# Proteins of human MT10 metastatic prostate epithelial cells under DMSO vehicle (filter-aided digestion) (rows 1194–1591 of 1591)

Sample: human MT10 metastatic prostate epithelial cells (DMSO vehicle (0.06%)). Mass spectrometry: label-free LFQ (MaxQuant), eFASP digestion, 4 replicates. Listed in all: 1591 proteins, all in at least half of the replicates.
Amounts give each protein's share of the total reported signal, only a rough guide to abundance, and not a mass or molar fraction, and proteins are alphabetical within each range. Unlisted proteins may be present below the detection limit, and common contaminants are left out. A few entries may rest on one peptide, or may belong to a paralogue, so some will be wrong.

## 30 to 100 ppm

| gene | description |
| --- | --- |
| AASDHPPT | L-aminoadipate-semialdehyde dehydrogenase-phosphopantetheinyl transferase |
| ABCF1 | ATP-binding cassette sub-family F member 1 |
| ACO2 | Aconitate hydratase, mitochondrial |
| AKR7A2 | Aflatoxin B1 aldehyde reductase member 2 |
| AP1B1 | AP-1 complex subunit beta-1 |
| AP3B1 | AP-3 complex subunit beta-1 |
| APEH | Acylamino-acid-releasing enzyme |
| ARL1 | ADP-ribosylation factor-like protein 1 |
| ARPC5L | Actin-related protein 2/3 complex subunit 5-like protein |
| ATG3 | Ubiquitin-like-conjugating enzyme ATG3 |
| ATOX1 | Copper transport protein ATOX1 |
| ATP5ME | ATP synthase F(0) complex subunit e, mitochondrial |
| ATP5MG | ATP synthase F(0) complex subunit g, mitochondrial |
| ATP5PB | ATP synthase peripheral stalk subunit b, mitochondrial |
| ATP6AP1 | V-type proton ATPase subunit S1 |
| ATP6V1E1 | V-type proton ATPase subunit E 1 |
| ATXN10 | Ataxin-10 |
| BAIAP2 | BAR/IMD domain-containing adapter protein 2 |
| BAX | Apoptosis regulator BAX |
| BPNT1 | 3'(2'),5'-bisphosphate nucleotidase 1 |
| CCAR1 | Cell division cycle and apoptosis regulator protein 1 |
| CCDC6 | Coiled-coil domain-containing protein 6 |
| CDK2 | Cyclin-dependent kinase 2 |
| CDK4 | Cyclin-dependent kinase 4 |
| CHMP1A | Charged multivesicular body protein 1a |
| CLDN4 | Claudin-4 |
| CNOT9 | CCR4-NOT transcription complex subunit 9 |
| COASY | Bifunctional coenzyme A synthase |
| COPS7A | COP9 signalosome complex subunit 7a |
| COPS8 | COP9 signalosome complex subunit 8 |
| CORO1B | Coronin-1B |
| COX6B1 | Cytochrome c oxidase subunit 6B1 |
| CRK | Adapter molecule crk |
| CTBP2 | C-terminal-binding protein 2 |
| CTNNA2 | Catenin alpha-2 |
| CYFIP1 | Cytoplasmic FMR1-interacting protein 1 |
| DAP3 | Small ribosomal subunit protein mS29 |
| DNM1 | Dynamin-1 |
| DSP | Desmoplakin |
| DYNLT1 | Dynein light chain Tctex-type 1 |
| EIF3L | Eukaryotic translation initiation factor 3 subunit L |
| EPS15 | Epidermal growth factor receptor substrate 15 |
| FAHD1 | Oxaloacetate tautomerase FAHD1, mitochondrial |
| G3BP2 | Ras GTPase-activating protein-binding protein 2 |
| GET3 | ATPase GET3 |
| GINS3 | DNA replication complex GINS protein PSF3 |
| GNAS | Guanine nucleotide-binding protein G(s) subunit alpha isoforms short |
| GNS | N-acetylglucosamine-6-sulfatase |
| GORASP2 | Golgi reassembly-stacking protein 2 |
| GSDME | Gasdermin-E |
| GSTM1 | Glutathione S-transferase Mu 1 |
| GTF2F1 | General transcription factor IIF subunit 1 |
| HSPA4L | Heat shock 70 kDa protein 4L |
| LAP3 | Cytosol aminopeptidase |
| LARS1 | Leucine--tRNA ligase, cytoplasmic |
| MCFD2 | Multiple coagulation factor deficiency protein 2 |
| MEAK7 | MTOR-associated protein MEAK7 |
| MEMO1 | Protein MEMO1 |
| MISP | Mitotic interactor and substrate of PLK1 |
| MRPL44 | Large ribosomal subunit protein mL44 |
| MRPS31 | Small ribosomal subunit protein mS31 |
| MSH2 | DNA mismatch repair protein Msh2 |
| NAGK | N-acetyl-D-glucosamine kinase |
| NAPA | Alpha-soluble NSF attachment protein |
| NDUFV2 | NADH dehydrogenase [ubiquinone] flavoprotein 2, mitochondrial |
| NHP2 | H/ACA ribonucleoprotein complex subunit 2 |
| NLN | Neurolysin, mitochondrial |
| NOMO2 | BOS complex subunit NOMO2 |
| NPLOC4 | Nuclear protein localization protein 4 homolog |
| NUCB2 | Nucleobindin-2 |
| NUP62 | Nuclear pore glycoprotein p62 |
| OPA1 | Dynamin-like GTPase OPA1, mitochondrial |
| OXSR1 | Serine/threonine-protein kinase OSR1 |
| PABPC4 | Polyadenylate-binding protein 4 |
| PCSK9 | Proprotein convertase subtilisin/kexin type 9 |
| PELP1 | Proline-, glutamic acid- and leucine-rich protein 1 |
| PEPD | Xaa-Pro dipeptidase |
| PGM2L1 | Glucose 1,6-bisphosphate synthase |
| PIN4 | Peptidyl-prolyl cis-trans isomerase NIMA-interacting 4 |
| POLE3 | DNA polymerase epsilon subunit 3 |
| PPP1R7 | Protein phosphatase 1 regulatory subunit 7 |
| PREP | Prolyl endopeptidase |
| PSMB6 | Proteasome subunit beta type-6 |
| PTGFRN | Prostaglandin F2 receptor negative regulator |
| PXN | Paxillin |
| PYCARD | Apoptosis-associated speck-like protein containing a CARD |
| RAP1GDS1 | Rap1 GTPase-GDP dissociation stimulator 1 |
| RBBP4 | Histone-binding protein RBBP4 |
| RBM25 | RNA-binding protein 25 |
| RDX | Radixin |
| RECQL | ATP-dependent DNA helicase Q1 |
| RIDA | 2-iminobutanoate/2-iminopropanoate deaminase |
| RRS1 | Ribosome biogenesis regulatory protein homolog |
| RTCA | RNA 3'-terminal phosphate cyclase |
| SHMT1 | Serine hydroxymethyltransferase, cytosolic |
| SLC2A1 | Solute carrier family 2, facilitated glucose transporter member 1 |
| SRRT | Serrate RNA effector molecule homolog |
| STK26 | Serine/threonine-protein kinase 26 |
| SUCLG2 | Succinate--CoA ligase [GDP-forming] subunit beta, mitochondrial |
| SUMO1 | Small ubiquitin-related modifier 1 |
| SUPT16H | FACT complex subunit SPT16 |
| TCERG1 | Transcription elongation regulator 1 |
| TJP2 | Tight junction protein 2 |
| TMEM263 | Transmembrane protein 263 |
| UBE2C | Ubiquitin-conjugating enzyme E2 C |
| UBQLN2 | Ubiquilin-2 |
| UBXN1 | UBX domain-containing protein 1 |
| UFD1 | Ubiquitin recognition factor in ER-associated degradation protein 1 |
| UNC45A | Protein unc-45 homolog A |
| XPO5 | Exportin-5 |
| XPOT | Exportin-T |

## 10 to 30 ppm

| gene | name |
| --- | --- |
| ABCD3 | ATP-binding cassette sub-family D member 3 |
| ACACA | Acetyl-CoA carboxylase 1 |
| ACAD9 | Complex I assembly factor ACAD9, mitochondrial |
| ACOT7 | Cytosolic acyl coenzyme A thioester hydrolase |
| ACOT9 | Acyl-coenzyme A thioesterase 9, mitochondrial |
| AGL | Glycogen debranching enzyme |
| AGPS | Alkyldihydroxyacetonephosphate synthase, peroxisomal |
| AIFM1 | Apoptosis-inducing factor 1, mitochondrial |
| AK3 | GTP:AMP phosphotransferase AK3, mitochondrial |
| AKR1C3 | Aldo-keto reductase family 1 member C3 |
| ALDH1B1 | Aldehyde dehydrogenase X, mitochondrial |
| AP3D1 | AP-3 complex subunit delta-1 |
| APOE | Apolipoprotein E |
| ARHGAP29 | Rho GTPase-activating protein 29 |
| ATP5F1C | ATP synthase F(1) complex subunit gamma, mitochondrial |
| ATP5MF | ATP synthase F(0) complex subunit f, mitochondrial |
| ATP6AP2 | Renin receptor |
| ATP6V0C | V-type proton ATPase 16 kDa proteolipid subunit c |
| ATP6V1H | V-type proton ATPase subunit H |
| C11orf54 | Ester hydrolase C11orf54 |
| CAPZA2 | F-actin-capping protein subunit alpha-2 |
| CCDC124 | Coiled-coil domain-containing protein 124 |
| CDAN1 | Codanin-1 |
| CDC73 | Parafibromin |
| CETN2 | Centrin-2 |
| CFL2 | Cofilin-2 |
| CHD4 | Chromodomain-helicase-DNA-binding protein 4 |
| CHMP4A | Charged multivesicular body protein 4a |
| CHRAC1 | Chromatin accessibility complex protein 1 |
| CNP | 2',3'-cyclic-nucleotide 3'-phosphodiesterase |
| COLGALT1 | Procollagen galactosyltransferase 1 |
| COPS6 | COP9 signalosome complex subunit 6 |
| CREB1 | Cyclic AMP-responsive element-binding protein 1 |
| CTNNB1 | Catenin beta-1 |
| CTNNBL1 | Beta-catenin-like protein 1 |
| CUL4B | Cullin-4B |
| CUTA | Protein CutA |
| CYC1 | Cytochrome c1, heme protein, mitochondrial |
| DDRGK1 | DDRGK domain-containing protein 1 |
| DDX42 | ATP-dependent RNA helicase DDX42 |
| DFFA | DNA fragmentation factor subunit alpha |
| DNAJA3 | DnaJ homolog subfamily A member 3, mitochondrial |
| DNAJC7 | DnaJ homolog subfamily C member 7 |
| DPH5 | Diphthine methyl ester synthase |
| DSG2 | Desmoglein-2 |
| ECPAS | Proteasome adapter and scaffold protein ECM29 |
| EPB41L1 | Band 4.1-like protein 1 |
| EPHX1 | Epoxide hydrolase 1 |
| EXOSC2 | Exosome complex component RRP4 |
| EXOSC6 | Exosome complex component MTR3 |
| FAF1 | FAS-associated factor 1 |
| FAH | Fumarylacetoacetase |
| FAHD2A | Oxaloacetate tautomerase FAHD2A, mitochondrial |
| FAM120A | Constitutive coactivator of PPAR-gamma-like protein 1 |
| FAR1 | Fatty acyl-CoA reductase 1 |
| FBXL18 | F-box/LRR-repeat protein 18 |
| FKBP15 | FK506-binding protein 15 |
| FKBP2 | Peptidyl-prolyl cis-trans isomerase FKBP2 |
| FNTA | Protein farnesyltransferase/geranylgeranyltransferase type-1 subunit alpha |
| FTO | Alpha-ketoglutarate-dependent dioxygenase FTO |
| GBA1 | Lysosomal acid glucosylceramidase |
| GCSH | Glycine cleavage system H protein, mitochondrial |
| GFM1 | Elongation factor G, mitochondrial |
| GIPC1 | PDZ domain-containing protein GIPC1 |
| GMPPA | Mannose-1-phosphate guanylyltransferase regulatory subunit alpha |
| GMPPB | Mannose-1-phosphate guanylyltransferase catalytic subunit beta |
| GNAI2 | Guanine nucleotide-binding protein G(i) subunit alpha-2 |
| GOLT1B | Vesicle transport protein GOT1B |
| GPX8 | Probable glutathione peroxidase 8 |
| GSN | Gelsolin |
| GSTK1 | Glutathione S-transferase kappa 1 |
| HACD3 | Very-long-chain (3R)-3-hydroxyacyl-CoA dehydratase 3 |
| HDAC1 | Histone deacetylase 1 |
| HEATR1 | HEAT repeat-containing protein 1 |
| HIKESHI | Protein Hikeshi |
| HMOX2 | Heme oxygenase 2 |
| HSBP1 | Heat shock factor-binding protein 1 |
| HSDL2 | Hydroxysteroid dehydrogenase-like protein 2 |
| HYPK | Huntingtin-interacting protein K |
| IARS2 | Isoleucine--tRNA ligase, mitochondrial |
| IGBP1 | Immunoglobulin-binding protein 1 |
| IKBIP | Inhibitor of nuclear factor kappa-B kinase-interacting protein |
| IL18 | Interleukin-18 |
| INPP4B | Inositol polyphosphate 4-phosphatase type II |
| ISYNA1 | Inositol-3-phosphate synthase 1 |
| IWS1 | Protein IWS1 homolog |
| LAMC2 | Laminin subunit gamma-2 |
| LAMTOR1 | Ragulator complex protein LAMTOR1 |
| LETM1 | Mitochondrial proton/calcium exchanger protein |
| LGALS3BP | Galectin-3-binding protein |
| LLPH | Protein LLP homolog |
| LPCAT1 | Lysophosphatidylcholine acyltransferase 1 |
| LSM2 | U6 snRNA-associated Sm-like protein LSm2 |
| LSM7 | U6 snRNA-associated Sm-like protein LSm7 |
| LUC7L3 | Luc7-like protein 3 |
| MAP1B | Microtubule-associated protein 1B |
| MAP7D1 | MAP7 domain-containing protein 1 |
| MBD2 | Methyl-CpG-binding domain protein 2 |
| MKI67 | Proliferation marker protein Ki-67 |
| MLEC | Malectin |
| MMAB | Corrinoid adenosyltransferase MMAB |
| MPI | Mannose-6-phosphate isomerase |
| MRPS34 | Small ribosomal subunit protein mS34 |
| MSH6 | DNA mismatch repair protein Msh6 |
| MTHFD2 | Bifunctional methylenetetrahydrofolate dehydrogenase/cyclohydrolase, mitochondrial |
| MYO1E | Unconventional myosin-Ie |
| NAPG | Gamma-soluble NSF attachment protein |
| NAT10 | RNA cytidine acetyltransferase |
| NCSTN | Nicastrin |
| NDUFA12 | NADH dehydrogenase [ubiquinone] 1 alpha subcomplex subunit 12 |
| NDUFA8 | NADH dehydrogenase [ubiquinone] 1 alpha subcomplex subunit 8 |
| NDUFB6 | NADH dehydrogenase [ubiquinone] 1 beta subcomplex subunit 6 |
| NDUFS1 | NADH-ubiquinone oxidoreductase 75 kDa subunit, mitochondrial |
| NMD3 | 60S ribosomal export protein NMD3 |
| NTPCR | Cancer-related nucleoside-triphosphatase |
| NUDT5 | ADP-sugar pyrophosphatase |
| NUP50 | Nuclear pore complex protein Nup50 |
| NXN | Nucleoredoxin |
| OGA | Protein O-GlcNAcase |
| PARVA | Alpha-parvin |
| PBDC1 | Protein PBDC1 |
| PES1 | Pescadillo homolog |
| PFDN4 | Prefoldin subunit 4 |
| PFKL | ATP-dependent 6-phosphofructokinase, liver type |
| PGAM5 | Serine/threonine-protein phosphatase PGAM5, mitochondrial |
| PGM2 | Phosphopentomutase |
| PHF6 | PHD finger protein 6 |
| PIP4K2C | Phosphatidylinositol 5-phosphate 4-kinase type-2 gamma |
| PIR | Pirin |
| PLBD2 | Putative phospholipase B-like 2 |
| PLOD1 | Procollagen-lysine,2-oxoglutarate 5-dioxygenase 1 |
| PMVK | Phosphomevalonate kinase |
| POGLUT3 | Protein O-glucosyltransferase 3 |
| POLR1C | DNA-directed RNA polymerases I and III subunit RPAC1 |
| POR | NADPH--cytochrome P450 reductase |
| PPIC | Peptidyl-prolyl cis-trans isomerase C |
| PPID | Peptidyl-prolyl cis-trans isomerase D |
| PPP2R2A | Serine/threonine-protein phosphatase 2A 55 kDa regulatory subunit B alpha isoform |
| PPP3CA | Protein phosphatase 3 catalytic subunit alpha |
| PPP6R3 | Serine/threonine-protein phosphatase 6 regulatory subunit 3 |
| PRKAR2A | cAMP-dependent protein kinase type II-alpha regulatory subunit |
| PRMT1 | Protein arginine N-methyltransferase 1 |
| PRPF3 | U4/U6 small nuclear ribonucleoprotein Prp3 |
| PRPF40A | Pre-mRNA-processing factor 40 homolog A |
| PRPSAP2 | Phosphoribosyl pyrophosphate synthase-associated protein 2 |
| PRRC1 | Protein PRRC1 |
| PSIP1 | PC4 and SFRS1-interacting protein |
| PSMD9 | 26S proteasome non-ATPase regulatory subunit 9 |
| PTBP3 | Polypyrimidine tract-binding protein 3 |
| PTRH2 | Peptidyl-tRNA hydrolase 2, mitochondrial |
| PUM3 | Pumilio homolog 3 |
| PURA | Transcriptional activator protein Pur-alpha |
| PUS1 | Pseudouridylate synthase 1 homolog |
| RAE1 | mRNA export factor RAE1 |
| RER1 | Protein RER1 |
| RIC8A | Chaperone Ric-8A |
| RPE | Ribulose-phosphate 3-epimerase |
| SAR1B | Small COPII coat GTPase SAR1B |
| SCAMP1 | Secretory carrier-associated membrane protein 1 |
| SCRN1 | Secernin-1 |
| SEC23B | Protein transport protein Sec23B |
| SEC63 | Translocation protein SEC63 homolog |
| SLFN11 | Schlafen family member 11 |
| SMC3 | Structural maintenance of chromosomes protein 3 |
| SNCG | Gamma-synuclein |
| SPG21 | Maspardin |
| SRP68 | Signal recognition particle subunit SRP68 |
| SSR3 | Translocon-associated protein subunit gamma |
| STAMBP | STAM-binding protein |
| STAT3 | Signal transducer and activator of transcription 3 |
| STX12 | Syntaxin-12 |
| SYMPK | Symplekin |
| TATDN1 | Deoxyribonuclease TATDN1 |
| TEX10 | Testis-expressed protein 10 |
| TIAL1 | Nucleolysin TIAR |
| TM9SF4 | Transmembrane 9 superfamily member 4 |
| TMCO1 | Calcium load-activated calcium channel |
| TMEM126A | Transmembrane protein 126A |
| TMX3 | Protein disulfide-isomerase TMX3 |
| TNFAIP8 | Tumor necrosis factor alpha-induced protein 8 |
| TNPO3 | Transportin-3 |
| TOMM6 | Mitochondrial import receptor subunit TOM6 homolog |
| TP53BP1 | TP53-binding protein 1 |
| TP53I3 | Quinone oxidoreductase PIG3 |
| TRIM25 | E3 ubiquitin/ISG15 ligase TRIM25 |
| TRMT10C | tRNA methyltransferase 10 homolog C |
| TRMT112 | Multifunctional methyltransferase subunit TRM112-like protein |
| TUBA1A | Tubulin alpha-1A chain |
| TWF2 | Twinfilin-2 |
| TXNRD1 | Thioredoxin reductase 1, cytoplasmic |
| UAP1 | UDP-N-acetylhexosamine pyrophosphorylase |
| UBA3 | NEDD8-activating enzyme E1 catalytic subunit |
| UBL4A | Ubiquitin-like protein 4A |
| UBR4 | E3 ubiquitin-protein ligase UBR4 |
| UBXN7 | UBX domain-containing protein 7 |
| UGT1A6 | UDP-glucuronosyltransferase 1A6 |
| USP10 | Ubiquitin carboxyl-terminal hydrolase 10 |
| USP39 | Ubiquitin carboxyl-terminal hydrolase 39 |
| UTP14A | U3 small nucleolar RNA-associated protein 14 homolog A |
| VTA1 | Vacuolar protein sorting-associated protein VTA1 homolog |
| WDR1 | WD repeat-containing protein 1 |
| XPO7 | Exportin-7 |
| YARS2 | Tyrosine--tRNA ligase, mitochondrial |
| ZC3H15 | Zinc finger CCCH domain-containing protein 15 |

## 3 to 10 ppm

| symbol | description |
| --- | --- |
| AATF | Protein AATF |
| ABHD12 | Lysophosphatidylserine lipase ABHD12 |
| ACADM | Medium-chain specific acyl-CoA dehydrogenase, mitochondrial |
| AGK | Acylglycerol kinase, mitochondrial |
| ALDH3A2 | Aldehyde dehydrogenase family 3 member A2 |
| ARFIP1 | Arfaptin-1 |
| ARL6IP5 | PRA1 family protein 3 |
| BAIAP2L1 | BAR/IMD domain-containing adapter protein 2-like 1 |
| BCL2L13 | Bcl-2-like protein 13 |
| BIN1 | Myc box-dependent-interacting protein 1 |
| BRK1 | Protein BRICK1 |
| BYSL | Bystin |
| CD81 | CD81 antigen |
| CDH3 | Cadherin-3 |
| CDK11A | Cyclin-dependent kinase 11A |
| CRYBG1 | Beta/gamma crystallin domain-containing protein 1 |
| CWC15 | Spliceosome-associated protein CWC15 homolog |
| DDX20 | Probable ATP-dependent RNA helicase DDX20 |
| DDX52 | Probable ATP-dependent RNA helicase DDX52 |
| DIDO1 | Death-inducer obliterator 1 |
| DNAJC13 | DnaJ homolog subfamily C member 13 |
| DNM2 | Dynamin-2 |
| ENDOD1 | Endonuclease domain-containing 1 protein |
| EPHA2 | Ephrin type-A receptor 2 |
| EXOSC9 | Exosome complex component RRP45 |
| FDXR | NADPH:adrenodoxin oxidoreductase, mitochondrial |
| GLYR1 | Cytokine-like nuclear factor N-PAC |
| GNL1 | Guanine nucleotide-binding protein-like 1 |
| GOSR2 | Golgi SNAP receptor complex member 2 |
| GPKOW | G-patch domain and KOW motifs-containing protein |
| GSTZ1 | Maleylacetoacetate isomerase |
| HDHD5 | Haloacid dehalogenase-like hydrolase domain-containing 5 |
| HEATR3 | HEAT repeat-containing protein 3 |
| HGH1 | Protein HGH1 homolog |
| IARS1 | Isoleucine--tRNA ligase, cytoplasmic |
| IFI35 | Interferon-induced 35 kDa protein |
| ISY1 | Pre-mRNA-splicing factor ISY1 homolog |
| JMJD6 | Bifunctional arginine demethylase and lysyl-hydroxylase JMJD6 |
| L2HGDH | L-2-hydroxyglutarate dehydrogenase, mitochondrial |
| LRRC57 | Leucine-rich repeat-containing protein 57 |
| LYAR | Cell growth-regulating nucleolar protein |
| MGMT | Methylated-DNA--protein-cysteine methyltransferase |
| MRPL10 | Large ribosomal subunit protein uL10m |
| NAA40 | N-alpha-acetyltransferase 40 |
| NUBP1 | Cytosolic Fe-S cluster assembly factor NUBP1 |
| NUBP2 | Cytosolic Fe-S cluster assembly factor NUBP2 |
| PLXNB2 | Plexin-B2 |
| PPP4R3A | Serine/threonine-protein phosphatase 4 regulatory subunit 3A |
| PRPF31 | U4/U6 small nuclear ribonucleoprotein Prp31 |
| PRRC2C | Protein PRRC2C |
| PTGES2 | Prostaglandin E synthase 2 |
| PTPA | Serine/threonine-protein phosphatase 2A activator |
| RAB8A | Ras-related protein Rab-8A |
| RAD50 | DNA repair protein RAD50 |
| RBM28 | RNA-binding protein 28 |
| RRAS | Ras-related protein R-Ras |
| RRM2 | Ribonucleoside-diphosphate reductase subunit M2 |
| RSF1 | Remodeling and spacing factor 1 |
| SCAF4 | SR-related and CTD-associated factor 4 |
| SCAMP3 | Secretory carrier-associated membrane protein 3 |
| SDHA | Succinate dehydrogenase [ubiquinone] flavoprotein subunit, mitochondrial |
| SDHB | Succinate dehydrogenase [ubiquinone] iron-sulfur subunit, mitochondrial |
| SEC24A | Protein transport protein Sec24A |
| SH3GLB2 | Endophilin-B2 |
| SLC25A13 | Electrogenic aspartate/glutamate antiporter SLC25A13, mitochondrial |
| SMN1 | Survival motor neuron protein |
| SNAP29 | Synaptosomal-associated protein 29 |
| SON | Protein SON |
| STK4 | Serine/threonine-protein kinase 4 |
| STX8 | Syntaxin-8 |
| TFCP2 | Alpha-globin transcription factor CP2 |
| TIMM44 | Mitochondrial import inner membrane translocase subunit TIM44 |
| TPBG | Trophoblast glycoprotein |
| TSPYL1 | Testis-specific Y-encoded-like protein 1 |
| TSR1 | Pre-rRNA-processing protein TSR1 homolog |
| TTYH3 | Protein tweety homolog 3 |
| UBA5 | Ubiquitin-like modifier-activating enzyme 5 |
| UFL1 | E3 UFM1-protein ligase 1 |
| ZNG1E | Zinc-regulated GTPase metalloprotein activator 1E |
| ZW10 | Centromere/kinetochore protein zw10 homolog |

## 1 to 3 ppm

| gene | protein name |
| --- | --- |
| LRRC1 | Leucine-rich repeat-containing protein 1 |
| PLAA | Phospholipase A-2-activating protein |
| SERPINE2 | Glia-derived nexin |